ADP/ATP translocase 4 (SLC25A31), Homo sapiens

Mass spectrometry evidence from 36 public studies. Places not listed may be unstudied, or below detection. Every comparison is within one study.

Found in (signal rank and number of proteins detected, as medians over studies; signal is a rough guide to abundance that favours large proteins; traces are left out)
parietal cortex	#67 of 3700 (1 study)
occipital cortex	#81 of 3800 (1 study)
sperm	#93 of 2600 (9 studies, middle half 72 to 120)
KCNR cells	#180 of 8700 (1 study)
temporal lobe	#140 of 3800 (1 study)
MAST109 cells	#230 of 8700 (1 study)
medulla oblongata	#140 of 2900 (1 study)
Mast97 cells	#240 of 8700 (1 study)
thyroid	#130 of 2200 (1 study)
placenta	#160 of 2500 (1 study)
hCMEC/D3 cells	#210 of 3200 (1 study)
medulloblastoma	#410 of 7200 (1 study)
tonsil	#250 of 2200 (1 study)
endometrium	#390 of 4000 (1 study)
anus	#340 of 2600 (1 study)
testis	#640 of 5700 (1 study)
appendix	#390 of 2000 (1 study)
seminal vesicle	#390 of 1800 (1 study)
semen	#450 of 1800 (1 study)
iPSC-derived neural stem cells (Homo sapiens with Dengue virus)	#590 of 1500 (1 study)
HFFF-TERT fibroblasts (Homo sapiens with human cytomegalovirus)	#1200 of 5800 (1 study)
iPSC-derived neural stem cells (Homo sapiens with Zika virus)	#600 of 1500 (1 study)
seminal plasma	#450 of 780 (1 study)
iPSC-derived neural stem cells	#630 of 1500 (1 study)
MO3.13 cells	#660 of 1500 (2 studies, 580 to 740)
fibroblasts (Homo sapiens with human cytomegalovirus)	#1700 of 6600 (1 study)
chorionic villi	#940 of 1500 (1 study)
SiHa cells	#930 of 1400 (1 study)
urinary bladder	#1000 of 1600 (1 study)
decidua	#1200 of 1900 (1 study)
heart	#2300 of 4400 (1 study)
fibroblasts (Homo sapiens with Murine respirovirus)	#3000 of 7300 (1 study)
HFFF-TERT fibroblasts (Homo sapiens with Human betaherpesvirus 5)	#3100 of 7800 (1 study)
left ventricle	#3100 of 6700 (2 studies, 2600 to 3600)
fibroblasts	#3700 of 7000 (2 studies, 2800 to 4600)
MRC-5 cells (Homo sapiens with Simian adenovirus Y25 with Severe acute respiratory syndrome coronavirus 2)	#3600 of 5900 (1 study)
MRC-5 cells	#3600 of 5900 (1 study)
fibroblasts (Homo sapiens with Human betaherpesvirus 5)	#4400 of 6900 (1 study)
trophectoderm-like cells	#5200 of 8600 (1 study)
prefrontal cortex	#5800 of 8500 (1 study)

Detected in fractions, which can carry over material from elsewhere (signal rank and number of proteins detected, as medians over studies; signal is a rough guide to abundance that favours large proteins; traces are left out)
MRC-5 cells, membranes	#240 of 870 (1 study)
HEK293 cells, soluble fraction	#720 of 4300 (1 study)
fibroblasts, organelles	#1400 of 6700 (1 study)
fibroblasts, organelles (Homo sapiens with Murine respirovirus)	#1800 of 6700 (1 study)

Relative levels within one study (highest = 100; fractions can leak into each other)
Jurkat cells 100, HEK293T cells 16, CAL-33 cells 8, SK-N-AS cells 5

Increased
diclofenac (6 h) vs untreated, in primary human hepatocytes in culture: 1.9-fold (n=3)

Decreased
MYLIP knockdown vs non-targeting control, in lysosomes isolated by Lyso-IP from human K562 CRISPRi cells (total lysosomal extract): 1.5-fold (n=3)